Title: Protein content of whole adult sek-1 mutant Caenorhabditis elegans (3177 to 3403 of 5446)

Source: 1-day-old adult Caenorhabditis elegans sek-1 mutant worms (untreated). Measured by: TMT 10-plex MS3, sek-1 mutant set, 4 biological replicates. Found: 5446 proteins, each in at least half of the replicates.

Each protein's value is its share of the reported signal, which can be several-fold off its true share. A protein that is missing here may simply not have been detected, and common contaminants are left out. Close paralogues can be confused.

3177. kvs-5 – BTB domain-containing protein: 64 ppm
3178. wht-2 – WHiTe (Drosophila) related ABC transporter: 64 ppm
3179. CELE_K06A9.1 – VWFA domain-containing protein: 64 ppm
3180. CELE_M18.3 – Asparagine synthetase domain-containing protein: 64 ppm
3181. tom-1 – TOMosyn synaptic protein: 64 ppm
3182. CELE_Y57G11C.9 – RRM domain-containing protein: 63 ppm
3183. CELE_F41H10.4 – GRIP domain-containing protein: 63 ppm
3184. kin-18 – Serine/threonine-protein kinase SULU: 63 ppm
3185. tbc-2 – TBC (Tre-2/Bub2/Cdc16) domain family: 63 ppm
3186. prp-40 – WW domain-containing protein ZK1098.1: 63 ppm
3187. acl-6 – Probable glycerol-3-phosphate acyltransferase, mitochondrial: 63 ppm
3188. CELE_Y48G1C.8 – OTU domain-containing protein: 63 ppm
3189. CELE_F55A12.2 – Transmembrane protein: 63 ppm
3190. srr-4 – Serpentine Receptor, class R: 63 ppm
3191. golg-5 – Golgin-84: 63 ppm
3192. lam-3 – Laminin subunit alpha lam-3: 63 ppm
3193. aakg-1 – AMP-Activated protein Kinase Gamma subunit: 63 ppm
3194. CELE_Y38E10A.17 – DUF3945 domain-containing protein: 63 ppm
3195. fat-6 – Delta(9)-fatty-acid desaturase fat-6: 63 ppm
3196. CELE_Y47G6A.33 – C6 domain-containing protein: 63 ppm
3197. ced-2 – Cell death abnormality protein 2: 63 ppm
3198. fmo-3 – Flavin-containing monooxygenase: 63 ppm
3199. CELE_Y110A7A.15 – Similarity: 63 ppm
3200. tnt-3 – TropoNin T: 63 ppm
3201. gei-17 – E3 SUMO-protein ligase gei-17: 63 ppm
3202. fbxa-72 – F-box A protein: 63 ppm
3203. usp-48 – Ubiquitin carboxyl-terminal hydrolase usp-48: 63 ppm
3204. CELE_T23B3.1 – Movement protein: 63 ppm
3205. Y110A7A.11 – Vesicle transport protein USE1: 63 ppm
3206. pig-1 – Maternal embryonic leucine zipper kinase: 63 ppm
3207. lsy-13 – ING family member lsy-13: 63 ppm
3208. nlp-36 – Neuropeptide-like peptide 36: 63 ppm
3209. CELE_Y38F2AR.3 – Complex I assembly factor TIMMDC1, mitochondrial: 63 ppm
3210. exl-1 – Chloride intracellular channel exl-1: 63 ppm
3211. CELE_F41E6.5 – FMN hydroxy acid dehydrogenase domain-containing protein: 63 ppm
3212. CELE_T01D1.3 – BPTI/Kunitz inhibitor domain-containing protein: 63 ppm
3213. klp-19 – Kinesin-like protein klp-19: 62 ppm
3214. puf-3 – PUF (Pumilio/FBF) domain-containing: 62 ppm
3215. mrrf-1 – Ribosome-recycling factor, mitochondrial: 62 ppm
3216. CELE_Y104H12D.2 – Piwi domain-containing protein: 62 ppm
3217. sax-2 – Sensory AXon guidance: 62 ppm
3218. CELE_F20D12.2 – PCI domain-containing protein: 62 ppm
3219. pbo-1 – EF-hand domain-containing protein: 62 ppm
3220. T19C3.4 – Uncharacterized protein T19C3.4: 62 ppm
3221. mxl-1 – Max-like protein 1: 62 ppm
3222. dnj-21 – Mitochondrial import inner membrane translocase subunit TIM14: 62 ppm
3223. prx-12 – Peroxisome assembly protein 12: 62 ppm
3224. mrpl-13 – Mitochondrial Ribosomal Protein, Large: 62 ppm
3225. pcs-1 – Glutathione gamma-glutamylcysteinyltransferase: 62 ppm
3226. CELE_Y69A2AR.16 – Exportin-4: 62 ppm
3227. sca-1 – Calcium-transporting ATPase: 62 ppm
3228. CELE_Y105E8A.11 – BolA-like protein 3: 62 ppm
3229. elli-1 – Enlarged germline granules protein 1: 62 ppm
3230. perm-4 – PERMeable eggshell: 62 ppm
3231. spat-2 – Suppressor of PAr-Two defect: 62 ppm
3232. unc-34 – UNC-34: 62 ppm
3233. C39E9.8 – DUF19 domain-containing protein: 62 ppm
3234. CELE_F19B10.10 – RING-type domain-containing protein: 62 ppm
3235. nduf-6 – Probable NADH dehydrogenase [ubiquinone] iron-sulfur protein 6, mitochondrial: 62 ppm
3236. Y47D3A.21 – Density-regulated protein homolog: 62 ppm
3237. C39E9.12 – SAP domain-containing protein: 62 ppm
3238. lsm-8 – LSM Sm-like protein: 62 ppm
3239. CELE_K10D3.4 – BPTI/Kunitz inhibitor domain-containing protein: 62 ppm
3240. CELE_ZC374.2 – Fibronectin type-III domain-containing protein: 62 ppm
3241. C01B4.6 – Aldose 1-epimerase: 62 ppm
3242. B0564.7 – RAP domain-containing protein: 61 ppm
3243. rsp-7 – Probable splicing factor, arginine/serine-rich 7: 61 ppm
3244. ncbp-2 – Nuclear cap-binding protein subunit 2: 61 ppm
3245. CELE_F36A2.9 – Lipase_GDSL domain-containing protein: 61 ppm
3246. vha-9 – Probable V-type proton ATPase subunit F: 61 ppm
3247. hpo-35 – PB1 domain-containing protein: 61 ppm
3248. hex-2 – Hexosaminidase: 61 ppm
3249. C02C2.6 – TIP41-like protein: 61 ppm
3250. col-90 – Putative cuticle collagen 90: 61 ppm
3251. oig-2 – One IG domain: 61 ppm
3252. acs-21 – Fatty Acid CoA Synthetase family: 61 ppm
3253. rars-2 – Arginyl(R) Amino-acyl tRNA Synthetase: 61 ppm
3254. cpr-4 – Cathepsin B-like cysteine proteinase 4: 61 ppm
3255. wve-1 – WAVE (Actin cytoskeleton modulator) homolog: 61 ppm
3256. spot-1 – Putative methyltransferase spot-1: 61 ppm
3257. dxbp-1 – Downstream of XBP-1: 61 ppm
3258. ric-3 – Resistance to inhibitors of cholinesterase protein 3: 61 ppm
3259. etc-1 – E3 ubiquitin-protein ligase etc-1: 61 ppm
3260. CELE_Y106G6D.7 – RRM domain-containing protein: 61 ppm
3261. CELE_F21H7.5 – Major sperm protein: 61 ppm
3262. CELE_F42A9.7 – Major sperm protein: 61 ppm
3263. ttm-1 – Zinc transporter ttm-1: 61 ppm
3264. ogt-1 – UDP-N-acetylglucosamine--peptide N-acetylglucosaminyltransferase: 61 ppm
3265. imp-3 – IntraMembrane Protease (IMPAS) family: 61 ppm
3266. klp-16 – Kinesin-like protein: 61 ppm
3267. C29F3.7 – CUB-like domain-containing protein: 61 ppm
3268. fem-2 – Protein phosphatase fem-2: 61 ppm
3269. clh-6 – Chloride channel protein: 61 ppm
3270. comt-5 – Catechol-O-MethylTransferase family: 60 ppm
3271. tag-131 – Neuferricin homolog: 60 ppm
3272. rbpl-1 – Retinoblastoma Binding Protein Like: 60 ppm
3273. ugt-5 – UDP-glucuronosyltransferase: 60 ppm
3274. CELE_T28A11.2 – T20D4.11-like domain-containing protein: 60 ppm
3275. sar-1 – Small COPII coat GTPase SAR1: 60 ppm
3276. capg-2 – CAP-G condensin subunit: 60 ppm
3277. hgo-1 – Homogentisate 1,2-dioxygenase: 60 ppm
3278. CELE_F52E1.14 – ZP domain-containing protein: 60 ppm
3279. T09A5.5 – Uncharacterized protein T09A5.5: 60 ppm
3280. C27F2.9 – JmjC domain-containing protein: 60 ppm
3281. dhcr-24 – Delta(24)-sterol reductase homolog dhcr-24: 60 ppm
3282. odr-4 – Odorant response abnormal protein 4: 60 ppm
3283. CELE_T04C4.1 – UDENN FNIP1/2-type domain-containing protein: 60 ppm
3284. lys-7 – Lysozyme-like protein 7: 60 ppm
3285. wnk-1 – Serine/threonine-protein kinase WNK: 60 ppm
3286. feh-1 – Protein Fe65 homolog: 60 ppm
3287. frg-1 – Protein FRG1 homolog: 60 ppm
3288. rnp-1 – RNA-binding protein rnp-1: 60 ppm
3289. CELE_W01A11.1 – Epoxide hydrolase: 60 ppm
3290. samp-1 – Transmembrane protein 201 homolog: 60 ppm
3291. CELE_F21C10.10 – 3-hydroxyacyl-CoA dehydrogenase NAD binding domain-containing protein: 60 ppm
3292. lec-12 – Galectin: 60 ppm
3293. F44B9.2 – Uncharacterized protein F44B9.2: 60 ppm
3294. rnp-8 – RNP (RRM RNA binding domain) containing: 60 ppm
3295. lin-24 – CABIT domain-containing protein: 60 ppm
3296. CELE_M05D6.2 – T-complex protein 11-like protein 1: 60 ppm
3297. efhd-1 – EF HanD calcium binding protein: 59 ppm
3298. mev-1 – Succinate dehydrogenase cytochrome b560 subunit, mitochondrial: 59 ppm
3299. C30H6.8 – protein-disulfide reductase: 59 ppm
3300. tat-1 – Phospholipid-transporting ATPase tat-1: 59 ppm
3301. CELE_F28B3.10 – Chloride channel protein CLC-d: 59 ppm
3302. stc-1 – STCH (Truncated HSP) family: 59 ppm
3303. hmr-1 – Cadherin-related hmr-1: 59 ppm
3304. CELE_F52C6.2 – Ubiquitin-like domain-containing protein: 59 ppm
3305. ncx-2 – Na/Ca eXchangers: 59 ppm
3306. chp-1 – Cysteine and histidine-rich domain-containing protein 1: 59 ppm
3307. sem-5 – Sex muscle abnormal protein 5: 59 ppm
3308. acy-1 – Adenylyl CYclase: 59 ppm
3309. CELE_Y54G11A.3 – RNA helicase: 59 ppm
3310. ubc-6 – UBiquitin Conjugating enzyme: 59 ppm
3311. btb-20 – BTB (Broad/complex/Tramtrack/Bric a brac) domain protein: 59 ppm
3312. haf-7 – HAlF transporter (PGP related): 59 ppm
3313. lon-3 – Cuticle collagen lon-3: 59 ppm
3314. CELE_Y50D4B.1 – PB1 domain-containing protein: 58 ppm
3315. mrpl-19 – Large ribosomal subunit protein bL19m: 58 ppm
3316. CELE_W01B11.6 – Thioredoxin domain-containing protein: 58 ppm
3317. mec-5 – MEC-5: 58 ppm
3318. C17B7.12 – DUF19 domain-containing protein: 58 ppm
3319. atm-1 – Serine/threonine-protein kinase ATM: 58 ppm
3320. xpb-1 – XPB (Xeroderma Pigmentosum complementation group B) related: 58 ppm
3321. CELE_R02F11.3 – Cation efflux protein cytoplasmic domain-containing protein: 58 ppm
3322. trpp-3 – Trafficking protein particle complex subunit 3 homolog: 58 ppm
3323. unc-1 – Stomatin-like protein UNC-1: 58 ppm
3324. pak-1 – Serine/threonine-protein kinase pak-1: 58 ppm
3325. romo-1 – (Reactive Oxygen species MOdulator) homolog: 58 ppm
3326. tag-229 – Hemimethylated DNA-binding domain-containing protein: 58 ppm
3327. prp-38 – Yeast PRP (Splicing factor) related: 58 ppm
3328. C29H12.2 – Sugar phosphate transporter domain-containing protein: 58 ppm
3329. fipp-1 – Factor Interacting with Poly(A) Polymerase: 58 ppm
3330. sun-1 – Sun domain-containing protein 1: 58 ppm
3331. pir-1 – RNA/RNP complex-1-interacting phosphatase homolog: 58 ppm
3332. gsp-3 – Serine/threonine-protein phosphatase PP1-gamma: 58 ppm
3333. arid-1 – AT-rich interactive domain-containing protein arid-1: 58 ppm
3334. met-2 – Histone-lysine N-methyltransferase met-2: 58 ppm
3335. mboa-6 – Lysophospholipid acyltransferase 5: 58 ppm
3336. obr-4 – Oxysterol-binding protein: 58 ppm
3337. tbcd-1 – Tubulin-specific chaperone D: 58 ppm
3338. CELE_F44E5.4 – Heat shock protein 70: 58 ppm
3339. R107.2 – ATP-dependent (S)-NAD(P)H-hydrate dehydratase: 58 ppm
3340. C28C12.12 – DUF4806 domain-containing protein: 58 ppm
3341. CELE_ZC8.6 – Phosphatidylinositol 4-kinase type 2: 58 ppm
3342. hda-3 – Histone deacetylase: 58 ppm
3343. CELE_F32B6.3 – Pre-mRNA-splicing factor 18: 58 ppm
3344. ubc-18 – Ubiquitin-conjugating enzyme E2 ubc-18: 58 ppm
3345. rsd-2 – RSD-2 domain-containing protein: 58 ppm
3346. CELE_K11H12.8 – Growth hormone-inducible transmembrane protein: 58 ppm
3347. CELE_T27A10.6 – Uncharacterized protein: 58 ppm
3348. unc-25 – Glutamic acid decarboxylase: 58 ppm
3349. sec-10 – Exocyst complex component 5: 58 ppm
3350. fbxa-101 – F-box A protein: 58 ppm
3351. CELE_Y55F3BR.1 – ATP-dependent RNA helicase DDX1: 57 ppm
3352. CELE_F17C8.9 – Aspartate dehydrogenase domain-containing protein: 57 ppm
3353. knl-2 – Kinetochore null protein 2: 57 ppm
3354. CELE_F59E12.9 – TFIIS central domain-containing protein: 57 ppm
3355. CELE_Y34B4A.9 – DUF19 domain-containing protein: 57 ppm
3356. CELE_Y62E10A.13 – Phosphoserine phosphatase: 57 ppm
3357. lias-1 – Lipoyl synthase, mitochondrial: 57 ppm
3358. col-19 – Cuticle collagen 19: 57 ppm
3359. tric-1B.1 – Trimeric intracellular cation channel type 1B.1: 57 ppm
3360. trx-4 – Thioredoxin: 57 ppm
3361. B0303.7 – Uncharacterized protein: 57 ppm
3362. mcd-1 – Modifier of cell death: 57 ppm
3363. set-29 – SET (Trithorax/polycomb) domain containing: 57 ppm
3364. CELE_F26F4.2 – PDZ domain-containing protein: 57 ppm
3365. col-93 – COLlagen: 57 ppm
3366. C09D4.4 – DUF676 domain-containing protein: 57 ppm
3367. ent-1 – Equilibrative Nucleoside Transporter: 57 ppm
3368. CELE_Y54F10AR.2 – Mitochondrial genome maintenance exonuclease 1: 57 ppm
3369. CELE_T20B3.1 – Choline/carnitine acyltransferase domain-containing protein: 57 ppm
3370. Y53F4B.39 – Beta-lactamase-like protein 2 homolog: 57 ppm
3371. CELE_R01H10.7 – Inositol polyphosphate-4-phosphatase: 57 ppm
3372. CELE_F02D8.4 – Peptidase M14 carboxypeptidase A domain-containing protein: 57 ppm
3373. lipl-5 – Lipase lipl-5: 57 ppm
3374. prx-11 – PeRoXisome assembly factor: 57 ppm
3375. CELE_Y34D9A.7 – PSP proline-rich domain-containing protein: 56 ppm
3376. CELE_R02F2.9 – Large ribosomal subunit protein mL62: 56 ppm
3377. ddl-2 – WASH complex subunit homolog 1: 56 ppm
3378. CELE_F49E8.2 – C2H2-type domain-containing protein: 56 ppm
3379. hil-2 – Histone H1.2: 56 ppm
3380. CELE_F11A5.9 – Major facilitator superfamily (MFS) profile domain-containing protein: 56 ppm
3381. crp-1 – Cdc-42 Related Protein: 56 ppm
3382. snfc-5 – SNF chromatin remodeling Complex component: 56 ppm
3383. CELE_Y58A7A.1 – Copper transport protein: 56 ppm
3384. col-101 – COLlagen: 56 ppm
3385. gpcp-2 – Putative glycerophosphocholine phosphodiesterase GPCPD1 homolog 2: 56 ppm
3386. pap-1 – Poly-A Polymerase: 56 ppm
3387. nas-37 – Zinc metalloproteinase nas-37: 56 ppm
3388. apd-3 – AP-3 complex subunit delta: 56 ppm
3389. CELE_Y4C6B.7 – Activin_recp domain-containing protein: 56 ppm
3390. sop-3 – Suppressor of Pal-1: 56 ppm
3391. CELE_T28H11.7 – BAR domain-containing protein: 56 ppm
3392. CELE_Y48A6C.4 – Pre-rRNA-processing protein Ipi1 N-terminal domain-containing protein: 56 ppm
3393. CELE_F17C11.7 – Phosphatidylinositol glycan, class T: 56 ppm
3394. CELE_Y76B12C.3 – Selenoprotein F: 56 ppm
3395. CELE_F26F12.3 – IBR domain-containing protein: 56 ppm
3396. psf-2 – Probable DNA replication complex GINS protein PSF2: 56 ppm
3397. folt-2 – Folate-like transporter 2: 56 ppm
3398. pnk-1 – PaNtothenate Kinase: 56 ppm
3399. C39H7.1 – non-specific serine/threonine protein kinase: 55 ppm
3400. ssp-33 – Sperm Specific family, class P: 55 ppm
3401. C14B9.8 – Probable phosphorylase b kinase regulatory subunit alpha: 55 ppm
3402. F54C8.1 – Probable 3-hydroxyacyl-CoA dehydrogenase F54C8.1: 55 ppm
3403. ugt-21 – UDP-glucuronosyltransferase: 55 ppm